50S ribosomal protein L3 (rpl3), Haloferax volcanii

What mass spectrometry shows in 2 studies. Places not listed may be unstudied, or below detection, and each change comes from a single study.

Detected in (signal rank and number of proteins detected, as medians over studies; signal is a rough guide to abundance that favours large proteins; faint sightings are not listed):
• cultured cells	#33 of 2200 (1 study)

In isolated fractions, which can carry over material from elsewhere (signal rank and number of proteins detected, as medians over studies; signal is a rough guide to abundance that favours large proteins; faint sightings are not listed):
• cultured cells, membranes	#20 of 2200 (1 study)
• cultured cells, soluble fraction	#83 of 2200 (1 study)